Mus musculus Fanconi anemia core complex-associated protein 100 (Faap100)

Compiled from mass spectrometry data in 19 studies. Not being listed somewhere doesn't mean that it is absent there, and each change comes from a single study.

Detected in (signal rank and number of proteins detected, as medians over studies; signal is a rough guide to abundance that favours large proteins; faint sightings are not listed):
- cortical neurons (Mus musculus with West Nile virus) | no. 2400 of 4800 (1 study)
- mini-oocytes | no. 3100 of 6000 (1 study)
- full-grown oocytes | no. 2800 of 4200 (1 study)
- hippocampal neurons | no. 4000 of 8000 (1 study)
- embryo head | no. 4200 of 7400 (1 study)
- CD8+ T cells | no. 4100 of 6800 (1 study)
- hippocampus | no. 4500 of 8000 (2 studies, 4000 to 5100)
- cortical neurons | no. 4400 of 6900 (3 studies, 2500 to 4700)
- spinal cord macrophages | no. 4900 of 8400 (1 study)
- primary neurons | no. 5200 of 9200 (1 study)
- B cells | no. 5000 of 7500 (1 study)
- IMG microglial cells | no. 5300 of 8100 (1 study)
- blood progenitor cells | no. 5400 of 8300 (1 study)

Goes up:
- primary B cells from mouse lymph nodes | activated vs naive | 9.6-fold (n=3)
- CD19+ B cells sorted from lymph nodes of adult C57BL/6 mice | LPS and IL-4 (24 h) vs naive | 5.1-fold (n=3)
- B cells purified from lymph nodes of adult C57BL/6 mice | anti-CD40 + IL-4 (40 h) vs naive | 3.4-fold (n=3)
- B cells purified from lymph nodes of adult C57BL/6 mice | anti-IgM (40 h) vs naive | 2.9-fold (n=3)
- B cells purified from lymph nodes of adult C57BL/6 mice | anti-IgM + anti-CD40 (40 h) vs naive | 3.9-fold (n=3)
- B cells purified from lymph nodes of adult C57BL/6 mice | anti-IgM + anti-CD40 + IL-4 (40 h) vs naive | 4.5-fold (n=3)
- B cells purified from lymph nodes of adult C57BL/6 mice | anti-IgM + IL-4 (40 h) vs naive | 4.4-fold (n=3)
- CD8+ T cells from wild-type mice | CD3/CD28 stimulation for 48 h vs not stimulated, Foxk1 knockout | 3.9-fold (n=4)
- allograft tumors of mouse melanoma cells grown in C57BL/6 mice | Ndufs4 knockout vs non-targeting control | 1.3-fold (n=4)

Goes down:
- primary B cells from mouse lymph nodes, activated in culture | rapamycin vs no rapamycin, both with anti-IgM + anti-CD40 + IL-4 | 1.8-fold (n=3)
- brain of C57BL/6J mice | 4 weeks vs 1 week of age | 3.2-fold (n=9)
- mouse embryonic fibroblasts and early iPSC colonies during reprogramming with Yamanaka factors | CYLD-deficient vs wild-type, day 3 of reprogramming | 2.3-fold (n=3)

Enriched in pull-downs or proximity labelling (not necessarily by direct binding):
- biotinylated proteins captured from hippocampal CA1 of mice | PSD95-TurboID in stratum oriens vs control TurboID | quantified only in Stratum oriens (n=4)
- biotinylated proteins captured from hippocampal CA1 of mice | PSD95-TurboID in stratum radiatum vs control TurboID | quantified only in Stratum radiatum (n=4)